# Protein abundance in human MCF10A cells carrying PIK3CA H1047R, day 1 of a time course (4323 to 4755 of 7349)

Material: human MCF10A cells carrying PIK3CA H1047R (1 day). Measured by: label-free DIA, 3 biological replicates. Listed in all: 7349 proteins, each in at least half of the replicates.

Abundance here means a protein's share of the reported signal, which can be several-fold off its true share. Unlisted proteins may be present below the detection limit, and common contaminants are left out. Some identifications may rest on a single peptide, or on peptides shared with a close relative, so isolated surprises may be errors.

IER3IP1 [Q9Y5U9]: 7.7 ppm; CPNE8 [Q86YQ8]: 7.7 ppm; MIEF1 [L0R8F8]: 7.7 ppm; UBXN4 [Q92575]: 7.7 ppm; EHD3 [Q9NZN3]: 7.7 ppm; MAP4K5 [Q9Y4K4]: 7.7 ppm; CNOT7 [Q9UIV1]: 7.7 ppm; GPT2 [Q8TD30]: 7.7 ppm; LYRM7 [Q5U5X0]: 7.7 ppm.
RPP38 [P78345]: 7.7 ppm; VAC14 [Q08AM6]: 7.6 ppm; DDX55 [Q8NHQ9]: 7.6 ppm; HEATR5B [Q9P2D3]: 7.6 ppm; LIMS1 [P48059]: 7.6 ppm; BRK1 [Q8WUW1]: 7.6 ppm; UBL7 [Q96S82]: 7.6 ppm; SLC39A10 [Q9ULF5]: 7.6 ppm; PIGG [Q5H8A4]: 7.6 ppm.
C14orf119 [Q9NWQ9]: 7.6 ppm; APBB2 [Q92870]: 7.6 ppm; DHX32 [Q7L7V1]: 7.6 ppm; UBE2T [Q9NPD8]: 7.6 ppm; SIAE [Q9HAT2]: 7.6 ppm; SIGMAR1 [Q99720]: 7.6 ppm; MBOAT2 [Q6ZWT7]: 7.6 ppm; PHF23 [Q9BUL5]: 7.6 ppm; RNF25 [Q96BH1]: 7.6 ppm.
TERF2IP [Q9NYB0]: 7.6 ppm; TNIP1 [Q15025]: 7.6 ppm; TMEM106B [Q9NUM4]: 7.5 ppm; LYRM4 [Q9HD34]: 7.5 ppm; GINS2 [Q9Y248]: 7.5 ppm; ATP6V0A2 [Q9Y487]: 7.5 ppm; POGLUT1 [Q8NBL1]: 7.5 ppm; REEP3 [Q6NUK4]: 7.5 ppm; NCAPD3 [P42695]: 7.5 ppm.
TCF25 [Q9BQ70]: 7.5 ppm; RHOT1 [Q8IXI2]: 7.5 ppm; SLC9A1 [P19634]: 7.5 ppm; UGT8 [Q16880]: 7.5 ppm; GON7 [Q9BXV9]: 7.5 ppm; BABAM2 [Q9NXR7]: 7.5 ppm; MAEA [Q7L5Y9]: 7.4 ppm; BRI3BP [Q8WY22]: 7.4 ppm; C8orf82 [Q6P1X6]: 7.4 ppm.
CUL7 [Q14999]: 7.4 ppm; PTS [Q03393]: 7.4 ppm; NPEPL1 [Q8NDH3]: 7.4 ppm; CHUK [O15111]: 7.4 ppm; SERPINB2 [P05120]: 7.4 ppm; TMEM168 [Q9H0V1]: 7.4 ppm; MROH1 [Q8NDA8]: 7.4 ppm; LONP2 [Q86WA8]: 7.4 ppm; PSTPIP2 [Q9H939]: 7.4 ppm.
MRPL30 [Q8TCC3]: 7.4 ppm; MAST4 [O15021]: 7.4 ppm; RBFOX2 [O43251]: 7.4 ppm; SPICE1 [Q8N0Z3]: 7.3 ppm; POLR3E [Q9NVU0]: 7.3 ppm; BCKDK [O14874]: 7.3 ppm; DDX19B [Q9UMR2]: 7.3 ppm; POLB [P06746]: 7.3 ppm; TBC1D2B [Q9UPU7]: 7.3 ppm.
SELENOS [Q9BQE4]: 7.3 ppm; MRPL53 [Q96EL3]: 7.3 ppm; MLH1 [P40692]: 7.3 ppm; HMGCR [P04035]: 7.3 ppm; BCAP29 [Q9UHQ4]: 7.3 ppm; NMNAT1 [Q9HAN9]: 7.3 ppm; IRAK1 [P51617]: 7.3 ppm; TAOK1 [Q7L7X3]: 7.3 ppm; MUC1 [A0A087WWM1]: 7.3 ppm.
HMOX1 [P09601]: 7.3 ppm; WDR13 [Q9H1Z4]: 7.3 ppm; SDR39U1 [Q9NRG7]: 7.3 ppm; GGA2 [Q9UJY4]: 7.2 ppm; SLC12A9 [Q9BXP2]: 7.2 ppm; UQCRH [P07919]: 7.2 ppm; KIF20A [O95235]: 7.2 ppm; WDR4 [P57081]: 7.2 ppm; ARHGAP27 [Q6ZUM4]: 7.2 ppm.
ANAPC2 [Q9UJX6]: 7.2 ppm; MAPK8 [P45983]: 7.2 ppm; MELTF [P08582]: 7.2 ppm; COBL [O75128]: 7.2 ppm; MCL1 [Q07820]: 7.2 ppm; SLC25A19 [Q9HC21]: 7.2 ppm; ALG13 [Q9NP73]: 7.2 ppm; RINT1 [Q6NUQ1]: 7.2 ppm; ASH2L [Q9UBL3]: 7.2 ppm.
ECD [O95905]: 7.1 ppm; YTHDF1 [Q9BYJ9]: 7.1 ppm; NDUFA3 [O95167]: 7.1 ppm; UBE2R2 [Q712K3]: 7.1 ppm; PLEKHA6 [Q9Y2H5]: 7.1 ppm; MED14 [O60244]: 7.1 ppm; ATM [Q13315]: 7.1 ppm; GALNT4 [Q8N4A0]: 7.1 ppm; RING1 [Q06587]: 7.1 ppm.
ABHD12 [Q8N2K0]: 7.1 ppm; PPP2R5A [Q15172]: 7.1 ppm; RTN4IP1 [Q8WWV3]: 7.1 ppm; RPL37 [P61927]: 7.1 ppm; OSBP2 [Q969R2]: 7.1 ppm; FRG1 [Q14331]: 7.1 ppm; SNX24 [Q9Y343]: 7.1 ppm; DNAJB6 [O75190]: 7.1 ppm; PUM2 [A0A0C4DG68]: 7.1 ppm.
BNIP2 [Q12982]: 7 ppm; CPS1 [P31327]: 7 ppm; YY1 [P25490]: 7 ppm; NCKIPSD [Q9NZQ3]: 7 ppm; AAMDC [Q9H7C9]: 7 ppm; A2ML1 [A8K2U0]: 7 ppm; ZNHIT6 [Q9NWK9]: 7 ppm; HAUS6 [Q7Z4H7]: 7 ppm; PECR [Q9BY49]: 7 ppm.
TRMT11 [Q7Z4G4]: 7 ppm; DUS1L [Q6P1R4]: 7 ppm; MYH1 [P12882]: 7 ppm; ARHGAP12 [Q8IWW6]: 7 ppm; SUMF1 [Q8NBK3]: 7 ppm; RNF2 [Q99496]: 7 ppm; MED16 [Q9Y2X0]: 7 ppm; FAS [P25445]: 7 ppm; CRYZL1 [O95825]: 7 ppm.
NUDT15 [Q9NV35]: 7 ppm; RBM15B [Q8NDT2]: 6.9 ppm; CCDC9B [Q6ZUT6]: 6.9 ppm; SZRD1 [Q7Z422]: 6.9 ppm; USE1 [Q9NZ43]: 6.9 ppm; SLC43A3 [Q8NBI5]: 6.9 ppm; ID1 [P41134]: 6.9 ppm; MICA [Q29983]: 6.9 ppm; MLF2 [Q15773]: 6.9 ppm.
PRCP [P42785]: 6.9 ppm; RPP25L [Q8N5L8]: 6.9 ppm; FN3K [Q9H479]: 6.9 ppm; LACTB [P83111]: 6.9 ppm; ISOC2 [Q96AB3]: 6.9 ppm; ARF1 [P84077]: 6.9 ppm; SMAD5 [Q99717]: 6.9 ppm; NR3C1 [P04150]: 6.9 ppm; COL4A2 [P08572]: 6.9 ppm.
RANBP9 [Q96S59]: 6.9 ppm; INTS7 [Q9NVH2]: 6.9 ppm; PPP6R1 [Q9UPN7]: 6.9 ppm; ATP5IF1 [Q9UII2]: 6.9 ppm; DDX59 [Q5T1V6]: 6.9 ppm; NECTIN1 [Q15223]: 6.9 ppm; C1orf122 [Q6ZSJ8]: 6.9 ppm; CHMP4C [Q96CF2]: 6.8 ppm; EED [O75530]: 6.8 ppm.
NFATC2IP [Q8NCF5]: 6.8 ppm; VMA12 [Q8N511]: 6.8 ppm; MMAA [Q8IVH4]: 6.8 ppm; ACBD6 [Q9BR61]: 6.8 ppm; H1-10 [Q92522]: 6.8 ppm; H3-3A [P84243]: 6.8 ppm; RICTOR [Q6R327]: 6.8 ppm; TASOR [Q9UK61]: 6.8 ppm; PHC2 [Q8IXK0]: 6.8 ppm.
EEF2K [O00418]: 6.8 ppm; NECTIN2 [Q92692]: 6.8 ppm; HLCS [P50747]: 6.8 ppm; PDCD2L [Q9BRP1]: 6.8 ppm; PPHLN1 [F8W0Q9]: 6.8 ppm; TMEM50A [O95807]: 6.8 ppm; SLC39A14 [Q15043]: 6.8 ppm; HACL1 [Q9UJ83]: 6.8 ppm; MRPL33 [O75394]: 6.8 ppm.
KIFAP3 [Q92845]: 6.8 ppm; MTG1 [Q9BT17]: 6.8 ppm; SLC20A2 [Q08357]: 6.7 ppm; LMAN2L [Q9H0V9]: 6.7 ppm; HEATR6 [Q6AI08]: 6.7 ppm; CCDC12 [Q8WUD4]: 6.7 ppm; WDR45B [Q5MNZ6]: 6.7 ppm; PHF14 [O94880]: 6.7 ppm; RASAL1 [O95294]: 6.7 ppm.
RAPGEF6 [Q8TEU7]: 6.7 ppm; RNF214 [Q8ND24]: 6.7 ppm; FKBP10 [Q96AY3]: 6.7 ppm; MED18 [Q9BUE0]: 6.7 ppm; IFRD2 [Q12894]: 6.7 ppm; YIPF6 [Q96EC8]: 6.7 ppm; CSRP2 [Q16527]: 6.7 ppm; STX10 [O60499]: 6.7 ppm; PRPF38A [Q8NAV1]: 6.7 ppm.
LSM7 [Q9UK45]: 6.7 ppm; TFDP1 [Q14186]: 6.7 ppm; RNGTT [O60942]: 6.7 ppm; CLMP [Q9H6B4]: 6.6 ppm; TCAF2 [A6NFQ2]: 6.6 ppm; UQCC2 [Q9BRT2]: 6.6 ppm; STK39 [Q9UEW8]: 6.6 ppm; SMPDL3B [Q92485]: 6.6 ppm; RAB4B [P61018]: 6.6 ppm.
EFNB2 [P52799]: 6.6 ppm; RPUSD2 [Q8IZ73]: 6.6 ppm; RYBP [Q8N488]: 6.6 ppm; BOD1 [Q96IK1]: 6.6 ppm; LIMCH1 [Q9UPQ0]: 6.6 ppm; MIDEAS [A0A1C7CYX1]: 6.5 ppm; YTHDC1 [Q96MU7]: 6.5 ppm; PDE6D [O43924]: 6.5 ppm; MPZL2 [O60487]: 6.5 ppm.
SRBD1 [Q8N5C6]: 6.5 ppm; RAB5IF [Q9BUV8]: 6.5 ppm; MMTAG2 [Q9BU76]: 6.5 ppm; CDC42SE2 [Q9NRR3]: 6.5 ppm; PGM2L1 [Q6PCE3]: 6.5 ppm; HSDL1 [Q3SXM5]: 6.5 ppm; ZFAND1 [Q8TCF1]: 6.5 ppm; NEU1 [Q99519]: 6.5 ppm; CCDC134 [Q9H6E4]: 6.5 ppm.
ARHGEF18 [Q6ZSZ5]: 6.5 ppm; TTI2 [Q6NXR4]: 6.5 ppm; HLA-B [P01889]: 6.5 ppm; ISCA2 [Q86U28]: 6.5 ppm; CCNDBP1 [O95273]: 6.5 ppm; HMGCL [P35914]: 6.5 ppm; CIT [O14578]: 6.5 ppm; THTPA [Q9BU02]: 6.5 ppm; BPTI/Kunitz inhibitor domain-containing protein (K7EQZ3): 6.5 ppm.
RASAL2 [Q9UJF2]: 6.5 ppm; PPP1R11 [O60927]: 6.5 ppm; CNOT10 [Q9H9A5]: 6.5 ppm; ASDURF [L0R819]: 6.5 ppm; RIPOR1 [Q6ZS17]: 6.5 ppm; BLOC1S3 [Q6QNY0]: 6.4 ppm; ARG1 [P05089]: 6.4 ppm; UBAC1 [Q9BSL1]: 6.4 ppm; RMND1 [Q9NWS8]: 6.4 ppm.
LSM14B [Q9BX40]: 6.4 ppm; LRCH4 [O75427]: 6.4 ppm; MCRS1 [Q96EZ8]: 6.4 ppm; RPLP0P6 [Q8NHW5]: 6.4 ppm; CRELD2 [Q6UXH1]: 6.4 ppm; PDF [Q9HBH1]: 6.4 ppm; ADGRE5 [P48960]: 6.4 ppm; QRSL1 [Q9H0R6]: 6.4 ppm; NFYA [P23511]: 6.4 ppm.
DCTN5 [Q9BTE1]: 6.4 ppm; TBC1D24 [Q9ULP9]: 6.4 ppm; ATPAF1 [Q5TC12]: 6.4 ppm; SSNA1 [O43805]: 6.4 ppm; CDKN2AIPNL [Q96HQ2]: 6.4 ppm; DCBLD1 [Q8N8Z6]: 6.4 ppm; PDZD11 [Q5EBL8]: 6.4 ppm; FUT5/FUT3/FUT6 [Q11128]: 6.4 ppm; DERL2 [Q9GZP9]: 6.3 ppm.
SCAF1 [Q9H7N4]: 6.3 ppm; PKP4 [Q99569]: 6.3 ppm; GLRX2 [Q9NS18]: 6.3 ppm; LIG4 [P49917]: 6.3 ppm; ISG15 [P05161]: 6.3 ppm; MED4 [Q9NPJ6]: 6.3 ppm; PPP1R13B [Q96KQ4]: 6.3 ppm; TBC1D10B [Q4KMP7]: 6.3 ppm; STBD1 [O95210]: 6.3 ppm.
ZC3HAV1L [Q96H79]: 6.3 ppm; MIEN1 [Q9BRT3]: 6.3 ppm; CCDC85C [A6NKD9]: 6.3 ppm; TRIM47 [Q96LD4]: 6.3 ppm; TMEM161A [Q9NX61]: 6.3 ppm; ARAF [P10398]: 6.3 ppm; ARK2N [Q96B23]: 6.3 ppm; KNTC1 [P50748]: 6.3 ppm; CDS2 [O95674]: 6.3 ppm.
DUSP11 [O75319]: 6.3 ppm; COMTD1 [Q86VU5]: 6.3 ppm; CROT [Q9UKG9]: 6.3 ppm; CLMN [Q96JQ2]: 6.3 ppm; CXXC1 [Q9P0U4]: 6.2 ppm; GABPA [Q06546]: 6.2 ppm; CASP7 [P55210]: 6.2 ppm; USP25 [Q9UHP3]: 6.2 ppm; ARIH2 [O95376]: 6.2 ppm.
NIPA1 [Q7RTP0]: 6.2 ppm; CGAS [Q8N884]: 6.2 ppm; PRIM2 [P49643]: 6.2 ppm; PLGRKT [Q9HBL7]: 6.2 ppm; BRCC3 [P46736]: 6.2 ppm; MAP3K7 [O43318]: 6.2 ppm; VPS39 [Q96JC1]: 6.2 ppm; CDK5RAP1 [Q96SZ6]: 6.2 ppm; MAP1LC3B2/MAP1LC3B [A6NCE7]: 6.2 ppm.
ECE1 [P42892]: 6.2 ppm; NDUFAF1 [Q9Y375]: 6.2 ppm; SRGAP1 [Q7Z6B7]: 6.2 ppm; PLXNA2 [O75051]: 6.2 ppm; INTS8 [Q75QN2]: 6.2 ppm; RNASEH2A [O75792]: 6.2 ppm; DCTN6 [O00399]: 6.2 ppm; RBMS1 [P29558]: 6.1 ppm; C19orf25 [Q9UFG5]: 6.1 ppm.
COQ5 [Q5HYK3]: 6.1 ppm; TSC22D4 [Q9Y3Q8]: 6.1 ppm; SPHK1 [Q9NYA1]: 6.1 ppm; EPB41L1 [Q9H4G0]: 6.1 ppm; DUSP4 [Q13115]: 6.1 ppm; CDC34 [P49427]: 6.1 ppm; NFIC [P08651]: 6.1 ppm; TEAD1 [P28347]: 6.1 ppm; WASF1 [Q92558]: 6.1 ppm.
PODXL [O00592]: 6.1 ppm; TRIM11 [Q96F44]: 6.1 ppm; RPP14 [O95059]: 6.1 ppm; HMG20A [Q9NP66]: 6.1 ppm; ZDHHC5 [Q9C0B5]: 6.1 ppm; DNA2 [P51530]: 6.1 ppm; ARHGEF5 [Q12774]: 6.1 ppm; WASHC3 [Q9Y3C0]: 6.1 ppm; ENG [P17813]: 6.1 ppm.
CBS [P35520]: 6 ppm; CEBPB [P17676]: 6 ppm; RBMXL1 [Q96E39]: 6 ppm; SULT1A3/SULT1A4 [P0DMM9]: 6 ppm; DHFR [P00374]: 6 ppm; ERVK3-1 [B3KNS4]: 6 ppm; ATRIP [Q8WXE1]: 6 ppm; NCAPG2 [Q86XI2]: 6 ppm; ABAT [P80404]: 6 ppm.
OXR1 [Q8N573]: 6 ppm; FOXRED1 [Q96CU9]: 6 ppm; SLC33A1 [O00400]: 6 ppm; PARP12 [Q9H0J9]: 6 ppm; STX8 [Q9UNK0]: 6 ppm; TFAP2C [Q92754]: 6 ppm; HIKESHI [Q53FT3]: 6 ppm; PCF11 [O94913]: 6 ppm; UGGT2 [Q9NYU1]: 6 ppm.
MID1IP1 [Q9NPA3]: 6 ppm; UQCR11 [O14957]: 6 ppm; TMED3 [Q9Y3Q3]: 6 ppm; TRAPPC9 [Q96Q05]: 6 ppm; SNRNP27 [Q8WVK2]: 6 ppm; MAGOH [P61326]: 6 ppm; KANK2 [Q63ZY3]: 5.9 ppm; TRMT2A [Q8IZ69]: 5.9 ppm; SMYD2 [Q9NRG4]: 5.9 ppm.
MARK3 [P27448]: 5.9 ppm; NUB1 [Q9Y5A7]: 5.9 ppm; AIFM2 [Q9BRQ8]: 5.9 ppm; LPCAT3 [Q6P1A2]: 5.9 ppm; KRI1 [Q8N9T8]: 5.9 ppm; HS2ST1 [Q7LGA3]: 5.9 ppm; GLE1 [Q53GS7]: 5.9 ppm; MPHOSPH6 [Q99547]: 5.9 ppm; XPC [Q01831]: 5.9 ppm.
CHCHD6 [Q9BRQ6]: 5.9 ppm; MT-ND4 [P03905]: 5.9 ppm; TMEM192 [Q8IY95]: 5.9 ppm; SIRT5 [Q9NXA8]: 5.9 ppm; TPX2 [Q9ULW0]: 5.9 ppm; WIPI2 [Q9Y4P8]: 5.9 ppm; RNF114 [Q9Y508]: 5.8 ppm; KIF4A [O95239]: 5.8 ppm; UBP1 [Q9NZI7]: 5.8 ppm.
GCSH [P23434]: 5.8 ppm; PTPN9 [P43378]: 5.8 ppm; MINDY3 [Q9H8M7]: 5.8 ppm; RPS19BP1 [Q86WX3]: 5.8 ppm; SHKBP1 [Q8TBC3]: 5.8 ppm; NAA38 [Q9BRA0]: 5.8 ppm; CRADD [P78560]: 5.8 ppm; ERI1 [Q8IV48]: 5.8 ppm; ALDH2 [P05091]: 5.8 ppm.
ASMTL [O95671]: 5.8 ppm; EXOC6 [Q8TAG9]: 5.8 ppm; MEAF6 [Q9HAF1]: 5.8 ppm; ATP2A3 [Q93084]: 5.7 ppm; FAM107B [Q9H098]: 5.7 ppm; C2CD5 [Q86YS7]: 5.7 ppm; ZNF148 [Q9UQR1]: 5.7 ppm; TMEM63B [Q5T3F8]: 5.7 ppm; ICMT [O60725]: 5.7 ppm.
SETDB1 [Q15047]: 5.7 ppm; REEP4 [Q9H6H4]: 5.7 ppm; BORCS5 [Q969J3]: 5.7 ppm; SUZ12 [Q15022]: 5.7 ppm; HELLS [Q9NRZ9]: 5.7 ppm; RNASEL [Q05823]: 5.7 ppm; SENP1 [Q9P0U3]: 5.7 ppm; RPP40 [O75818]: 5.7 ppm; POLG [P54098]: 5.7 ppm.
TAB2 [Q9NYJ8]: 5.7 ppm; HAUS5 [O94927]: 5.7 ppm; VPS26C [O14972]: 5.7 ppm; NEK9 [Q8TD19]: 5.7 ppm; C1orf50 [Q9BV19]: 5.6 ppm; EPM2AIP1 [Q7L775]: 5.6 ppm; AGPAT2 [O15120]: 5.6 ppm; ARSA [P15289]: 5.6 ppm; MRPS18C [Q9Y3D5]: 5.6 ppm.
ATRN [O75882]: 5.6 ppm; DGKZ [Q13574]: 5.6 ppm; HMGN5 [P82970]: 5.6 ppm; CTU2 [Q2VPK5]: 5.6 ppm; AFF4 [Q9UHB7]: 5.6 ppm; BACC1 [Q8IXM2]: 5.6 ppm; KIAA1143 [Q96AT1]: 5.6 ppm; PIGU [Q9H490]: 5.6 ppm; PGGT1B [P53609]: 5.6 ppm.
CALCOCO2 [Q13137]: 5.6 ppm; PRKAR1B [P31321]: 5.6 ppm; NRP2 [O60462]: 5.6 ppm; COMMD7 [Q86VX2]: 5.6 ppm; DDHD2 [O94830]: 5.6 ppm; UBL5 [Q9BZL1]: 5.6 ppm; FCSK [Q8N0W3]: 5.6 ppm; RBBP9 [O75884]: 5.6 ppm; PPP6R2 [O75170]: 5.6 ppm.
ZNF800 [Q2TB10]: 5.6 ppm; TYSND1 [Q2T9J0]: 5.6 ppm; HIGD2A [Q9BW72]: 5.5 ppm; RPUSD3 [Q6P087]: 5.5 ppm; CDK17 [Q00537]: 5.5 ppm; CCDC9 [A0A2R8Y4Z8]: 5.5 ppm; ELF1 [P32519]: 5.5 ppm; METTL9 [Q9H1A3]: 5.5 ppm; ATP6V0C [P27449]: 5.5 ppm.
TMEM256 [Q8N2U0]: 5.5 ppm; TRPM4 [Q8TD43]: 5.5 ppm; PIGO [Q8TEQ8]: 5.5 ppm; FMC1 [Q96HJ9]: 5.5 ppm; PSMG4 [Q5JS54]: 5.5 ppm; TRAPPC6B [Q86SZ2]: 5.5 ppm; FUT8 [Q9BYC5]: 5.5 ppm; DCAKD [Q8WVC6]: 5.5 ppm; TMEM115 [Q12893]: 5.5 ppm.
KCTD9 [Q7L273]: 5.5 ppm.